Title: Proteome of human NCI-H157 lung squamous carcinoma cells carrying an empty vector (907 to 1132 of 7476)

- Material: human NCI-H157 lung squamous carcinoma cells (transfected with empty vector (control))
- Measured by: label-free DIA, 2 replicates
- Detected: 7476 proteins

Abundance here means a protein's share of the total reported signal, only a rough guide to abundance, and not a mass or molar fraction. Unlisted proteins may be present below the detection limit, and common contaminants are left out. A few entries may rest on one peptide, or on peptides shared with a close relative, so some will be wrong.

- Ran GTPase-activating protein 1 (RANGAP1)	160 ppm
- Delta(3,5)-Delta(2,4)-dienoyl-CoA isomerase, mitochondrial (ECH1)	160 ppm
- Host cell factor 1 (HCFC1)	160 ppm
- Sorting nexin-2 (SNX2)	160 ppm
- Aminoacyl tRNA synthase complex-interacting multifunctional protein 2 (AIMP2)	160 ppm
- Transmembrane emp24 domain-containing protein 5 (TMED5)	160 ppm
- Putative nucleoside diphosphate kinase (NME2P1)	160 ppm
- Protein SGT1 homolog (SUGT1)	160 ppm
- Sodium/potassium-transporting ATPase subunit beta-1 (ATP1B1)	160 ppm
- DNA replication licensing factor MCM4 (MCM4)	160 ppm
- mRNA turnover protein 4 homolog (MRTO4)	160 ppm
- MICOS complex subunit MIC19 (CHCHD3)	160 ppm
- Bone marrow stromal antigen 2 (BST2)	160 ppm
- Electrogenic aspartate/glutamate antiporter SLC25A13, mitochondrial (SLC25A13)	160 ppm
- RNA-binding protein 4 (RBM4)	160 ppm
- Cytoplasmic dynein 1 intermediate chain 2 (DYNC1I2)	160 ppm
- 14-3-3 protein eta (YWHAH)	160 ppm
- Lamin-B2 (LMNB2)	160 ppm
- Protein phosphatase 1G (PPM1G)	160 ppm
- Charged multivesicular body protein 5 (CHMP5)	150 ppm
- FLYWCH-type zinc finger-containing protein 1 (FLYWCH1)	150 ppm
- Copine-3 (CPNE3)	150 ppm
- DNA topoisomerase 2-alpha (TOP2A)	150 ppm
- Chromatin-remodeling ATPase INO80 (INO80)	150 ppm
- Alpha-endosulfine (ENSA)	150 ppm
- Eukaryotic translation initiation factor 1 (EIF1)	150 ppm
- Ras-related protein Rab-18 (RAB18)	150 ppm
- Isoleucine--tRNA ligase, cytoplasmic (IARS1)	150 ppm
- Serine/arginine-rich splicing factor 4 (SRSF4)	150 ppm
- Programmed cell death protein 10 (PDCD10)	150 ppm
- Chromobox protein homolog 1 (CBX1)	150 ppm
- GDP-L-fucose synthase (GFUS)	150 ppm
- 26S proteasome non-ATPase regulatory subunit 11 (PSMD11)	150 ppm
- DNA mismatch repair protein Msh2 (MSH2)	150 ppm
- Ubiquitin carboxyl-terminal hydrolase 14 (USP14)	150 ppm
- Junction plakoglobin (JUP)	150 ppm
- Heat shock 70 kDa protein 4L (HSPA4L)	150 ppm
- Nucleolar and coiled-body phosphoprotein 1 (NOLC1)	150 ppm
- Nuclear pore complex protein Nup98-Nup96 (NUP98)	150 ppm
- Glucosamine-6-phosphate deaminase 1 (GNPDA1)	150 ppm
- Sepiapterin reductase (SPR)	150 ppm
- Very-long-chain enoyl-CoA reductase (TECR)	150 ppm
- General transcription factor II-I (GTF2I)	150 ppm
- N-alpha-acetyltransferase 50 (NAA50)	150 ppm
- Protein diaphanous homolog 1 (DIAPH1)	150 ppm
- Far upstream element-binding protein 3 (FUBP3)	150 ppm
- Zinc transporter ZIP1 (SLC39A1)	150 ppm
- NADH dehydrogenase [ubiquinone] flavoprotein 2, mitochondrial (NDUFV2)	150 ppm
- Serine/threonine-protein phosphatase PGAM5, mitochondrial (PGAM5)	150 ppm
- NEDD8-activating enzyme E1 catalytic subunit (UBA3)	150 ppm
- Membrane-bound acylglycerophosphatidylinositol O-acyltransferase MBOAT7 (MBOAT7)	150 ppm
- Extended synaptotagmin-1 (ESYT1)	150 ppm
- Programmed cell death protein 5 (PDCD5)	150 ppm
- 26S proteasome regulatory subunit 10B (PSMC6)	150 ppm
- Bifunctional methylenetetrahydrofolate dehydrogenase/cyclohydrolase, mitochondrial (MTHFD2)	150 ppm
- BOS complex subunit NOMO1 (NOMO1)	150 ppm
- Glutathione S-transferase Mu 1 (GSTM1)	150 ppm
- Adenosine kinase (ADK)	150 ppm
- DNA repair protein REV1 (REV1)	150 ppm
- Multifunctional procollagen lysine hydroxylase and glycosyltransferase LH3 (PLOD3)	150 ppm
- Succinate--CoA ligase [ADP/GDP-forming] subunit alpha, mitochondrial (SUCLG1)	150 ppm
- Cytochrome b-c1 complex subunit 2, mitochondrial (UQCRC2)	150 ppm
- c-Myc-binding protein (MYCBP)	150 ppm
- Major vault protein (MVP)	150 ppm
- Protein transport protein Sec23A (SEC23A)	150 ppm
- Unconventional myosin-Ie (MYO1E)	150 ppm
- POTE ankyrin domain family member J (POTEJ)	150 ppm
- Peptidyl-prolyl cis-trans isomerase-like 1 (PPIL1)	150 ppm
- Tricarboxylate transport protein, mitochondrial (SLC25A1)	150 ppm
- Galactokinase (GALK1)	150 ppm
- 26S proteasome non-ATPase regulatory subunit 3 (PSMD3)	150 ppm
- Rap1 GTPase-GDP dissociation stimulator 1 (RAP1GDS1)	150 ppm
- Guanine nucleotide-binding protein G(i) subunit alpha-2 (GNAI2)	150 ppm
- Acyl-CoA-binding domain-containing protein 5 (ACBD5)	150 ppm
- ATP-dependent RNA helicase DDX19A (DDX19A)	150 ppm
- Ras GTPase-activating protein-binding protein 2 (G3BP2)	150 ppm
- Dipeptidyl peptidase 9 (DPP9)	150 ppm
- ATP-binding cassette sub-family C member 6 (ABCC6)	150 ppm
- Cleavage and polyadenylation specificity factor subunit 5 (NUDT21)	150 ppm
- N-alpha-acetyltransferase 15, NatA auxiliary subunit (NAA15)	140 ppm
- Serine/arginine-rich splicing factor 10 (SRSF10)	140 ppm
- Geranylgeranyl transferase type-2 subunit beta (RABGGTB)	140 ppm
- Fibrosin-1-like protein (FBRSL1)	140 ppm
- Cystathionine gamma-lyase (CTH)	140 ppm
- Guanine nucleotide-binding protein G(s) subunit alpha isoforms short (GNAS)	140 ppm
- Ribosome-binding protein 1 (RRBP1)	140 ppm
- Transcription factor A, mitochondrial (TFAM)	140 ppm
- Protein YIF1A (YIF1A)	140 ppm
- Endoplasmic reticulum resident protein 44 (ERP44)	140 ppm
- Protein transport protein Sec61 subunit beta (SEC61B)	140 ppm
- Tryptophan--tRNA ligase, cytoplasmic (WARS1)	140 ppm
- Nucleosome assembly protein 1-like 1 (NAP1L1)	140 ppm
- Aspartyl/asparaginyl beta-hydroxylase (ASPH)	140 ppm
- SUMO-activating enzyme subunit 1 (SAE1)	140 ppm
- Protein unc-45 homolog A (UNC45A)	140 ppm
- AP-2 complex subunit mu (AP2M1)	140 ppm
- Delta(24)-sterol reductase (DHCR24)	140 ppm
- UTP--glucose-1-phosphate uridylyltransferase (UGP2)	140 ppm
- Isocitrate dehydrogenase [NAD] subunit alpha, mitochondrial (IDH3A)	140 ppm
- Kinesin-1 heavy chain (KIF5B)	140 ppm
- Quinone oxidoreductase (CRYZ)	140 ppm
- Platelet-activating factor acetylhydrolase IB subunit alpha1 (PAFAH1B3)	140 ppm
- Protein transport protein Sec23B (SEC23B)	140 ppm
- Aspartate--tRNA ligase, cytoplasmic (DARS1)	140 ppm
- Sorbitol dehydrogenase (SORD)	140 ppm
- Glutamine--fructose-6-phosphate aminotransferase [isomerizing] 1 (GFPT1)	140 ppm
- Thiosulfate sulfurtransferase (TST)	140 ppm
- Serrate RNA effector molecule homolog (SRRT)	140 ppm
- ATP-binding cassette sub-family E member 1 (ABCE1)	140 ppm
- Chromodomain-helicase-DNA-binding protein 4 (CHD4)	140 ppm
- KRR1 small subunit processome component homolog (KRR1)	140 ppm
- NPC intracellular cholesterol transporter 1 (NPC1)	140 ppm
- E3 ubiquitin/ISG15 ligase TRIM25 (TRIM25)	140 ppm
- Dynein light chain roadblock-type 1 (DYNLRB1)	140 ppm
- Pre-mRNA-processing factor 6 (PRPF6)	140 ppm
- DnaJ homolog subfamily C member 8 (DNAJC8)	140 ppm
- 28S rRNA (cytosine(4447)-C(5))-methyltransferase (NOP2)	140 ppm
- Methionine aminopeptidase 2 (METAP2)	140 ppm
- MKI67 FHA domain-interacting nucleolar phosphoprotein (NIFK)	140 ppm
- Nardilysin (NRDC)	140 ppm
- Treacle protein (TCOF1)	140 ppm
- ATP synthase peripheral stalk subunit F6, mitochondrial (ATP5PF)	140 ppm
- Desmoglein-2 (DSG2)	140 ppm
- Huntingtin-interacting protein K (HYPK)	140 ppm
- Peptidyl-prolyl cis-trans isomerase FKBP10 (FKBP10)	140 ppm
- NADH dehydrogenase [ubiquinone] 1 beta subcomplex subunit 4 (NDUFB4)	140 ppm
- UDP-N-acetylhexosamine pyrophosphorylase (UAP1)	140 ppm
- tRNA methyltransferase 10 homolog C (TRMT10C)	140 ppm
- Nicotinamide N-methyltransferase (NNMT)	140 ppm
- Importin-9 (IPO9)	140 ppm
- Ras-related protein Rab-13 (RAB13)	140 ppm
- NADH dehydrogenase [ubiquinone] iron-sulfur protein 2, mitochondrial (NDUFS2)	140 ppm
- Protein FAM98B (FAM98B)	140 ppm
- Non-selective voltage-gated ion channel VDAC3 (VDAC3)	140 ppm
- Protein kinase C and casein kinase substrate in neurons protein 3 (PACSIN3)	140 ppm
- Cartilage-associated protein (CRTAP)	140 ppm
- Glutamate--cysteine ligase catalytic subunit (GCLC)	140 ppm
- Interferon-induced protein with tetratricopeptide repeats 3 (IFIT3)	140 ppm
- UV excision repair protein RAD23 homolog A (RAD23A)	140 ppm
- Catenin delta-1 (CTNND1)	140 ppm
- V-type proton ATPase subunit d 1 (ATP6V0D1)	140 ppm
- Leucine--tRNA ligase, cytoplasmic (LARS1)	140 ppm
- Caldesmon (CALD1)	140 ppm
- Transmembrane protein 43 (TMEM43)	140 ppm
- U1 small nuclear ribonucleoprotein A (SNRPA)	140 ppm
- Condensin complex subunit 2 (NCAPH)	140 ppm
- Spermine synthase (SMS)	130 ppm
- Polyglutamine-binding protein 1 (PQBP1)	130 ppm
- U6 snRNA-associated Sm-like protein LSm8 (LSM8)	130 ppm
- H/ACA ribonucleoprotein complex subunit 1 (GAR1)	130 ppm
- U5 small nuclear ribonucleoprotein 40 kDa protein (SNRNP40)	130 ppm
- SUMO-activating enzyme subunit 2 (UBA2)	130 ppm
- Ras-related protein Rab-21 (RAB21)	130 ppm
- Cold shock domain-containing protein E1 (CSDE1)	130 ppm
- Catenin alpha-1 (CTNNA1)	130 ppm
- PRA1 family protein 3 (ARL6IP5)	130 ppm
- Protein ZNRD2 (ZNRD2)	130 ppm
- Signal recognition particle receptor subunit beta (SRPRB)	130 ppm
- Jupiter microtubule associated homolog 1 (JPT1)	130 ppm
- Probable ATP-dependent RNA helicase DDX47 (DDX47)	130 ppm
- Ubiquilin-2 (UBQLN2)	130 ppm
- Protein phosphatase methylesterase 1 (PPME1)	130 ppm
- Small ribosomal subunit protein mS22 (MRPS22)	130 ppm
- Myosin light chain kinase 3 (MYLK3)	130 ppm
- ATP-dependent 6-phosphofructokinase, muscle type (PFKM)	130 ppm
- Protein enabled homolog (ENAH)	130 ppm
- Copper transport protein ATOX1 (ATOX1)	130 ppm
- Ubiquitin-fold modifier-conjugating enzyme 1 (UFC1)	130 ppm
- Mitochondrial import receptor subunit TOM20 homolog (TOMM20)	130 ppm
- Thimet oligopeptidase (THOP1)	130 ppm
- 26S proteasome non-ATPase regulatory subunit 5 (PSMD5)	130 ppm
- Ataxin-2-like protein (ATXN2L)	130 ppm
- NADH-ubiquinone oxidoreductase 75 kDa subunit, mitochondrial (NDUFS1)	130 ppm
- Gamma-interferon-inducible protein 16 (IFI16)	130 ppm
- Xaa-Pro aminopeptidase 3 (XPNPEP3)	130 ppm
- Lysosomal dipeptide transporter MFSD1 (MFSD1)	130 ppm
- RelA-associated inhibitor (PPP1R13L)	130 ppm
- RNA transcription, translation and transport factor protein (RTRAF)	130 ppm
- Sodium-coupled neutral amino acid transporter 5 (SLC38A5)	130 ppm
- GTP-binding protein 4 (GTPBP4)	130 ppm
- Ribosomal protein eL42-like (RPL36AL)	130 ppm
- Interferon-induced protein with tetratricopeptide repeats 2 (IFIT2)	130 ppm
- Podocalyxin (PODXL)	130 ppm
- Ataxin-10 (ATXN10)	130 ppm
- Secernin-1 (SCRN1)	130 ppm
- Glutamate dehydrogenase 1, mitochondrial (GLUD1)	130 ppm
- Rho guanine nucleotide exchange factor 1 (ARHGEF1)	130 ppm
- NADH-cytochrome b5 reductase 3 (CYB5R3)	130 ppm
- Signal recognition particle subunit SRP68 (SRP68)	130 ppm
- Epoxide hydrolase 1 (EPHX1)	130 ppm
- Large ribosomal subunit protein eL19 (RPL19)	130 ppm
- E3 SUMO-protein ligase RanBP2 (RANBP2)	130 ppm
- Zinc finger CCCH domain-containing protein 14 (ZC3H14)	130 ppm
- Hypoxia up-regulated protein 1 (HYOU1)	130 ppm
- MICOS complex subunit MIC60 (IMMT)	130 ppm
- Cyclin-dependent kinase inhibitor 2A (CDKN2A)	130 ppm
- Membrane-associated progesterone receptor component 2 (PGRMC2)	130 ppm
- Eukaryotic translation initiation factor 3 subunit D (EIF3D)	130 ppm
- Desmin (DES)	130 ppm
- Thioredoxin-like protein 1 (TXNL1)	130 ppm
- Ubiquitin-associated protein 2-like (UBAP2L)	130 ppm
- Cyclin-dependent kinases regulatory subunit 1 (CKS1B)	130 ppm
- DNA-directed RNA polymerases I and III subunit RPAC1 (POLR1C)	130 ppm
- Aldo-keto reductase family 1 member A1 (AKR1A1)	130 ppm
- Transcription factor BTF3 homolog 4 (BTF3L4)	130 ppm
- Cytochrome c oxidase subunit 7B, mitochondrial (COX7B)	130 ppm
- Tyrosine-protein kinase Lyn (LYN)	130 ppm
- Cytochrome b-c1 complex subunit 6, mitochondrial (UQCRH)	130 ppm
- Translation initiation factor eIF2B subunit alpha (EIF2B1)	130 ppm
- Growth hormone-inducible transmembrane protein (GHITM)	130 ppm
- Protein S100-A16 (S100A16)	130 ppm
- Protein transport protein Sec24C (SEC24C)	130 ppm
- Protein IWS1 homolog (IWS1)	130 ppm
- Density-regulated protein (DENR)	130 ppm
- ATP synthase F(0) complex subunit g, mitochondrial (ATP5MG)	120 ppm
- Cytochrome b-c1 complex subunit Rieske, mitochondrial (UQCRFS1)	120 ppm
- E3 ISG15--protein ligase HERC5 (HERC5)	120 ppm
- Histone deacetylase complex subunit SAP18 (SAP18)	120 ppm
- Proliferation marker protein Ki-67 (MKI67)	120 ppm
- Gamma-synuclein (SNCG)	120 ppm
- Large ribosomal subunit protein mL50 (MRPL50)	120 ppm
- Dual specificity mitogen-activated protein kinase kinase 6 (MAP2K6)	120 ppm
- Pinin (PNN)	120 ppm
- Casein kinase II subunit beta (CSNK2B)	120 ppm
- Nicotinate-nucleotide pyrophosphorylase [carboxylating] (QPRT)	120 ppm
- Tetratricopeptide repeat protein 1 (TTC1)	120 ppm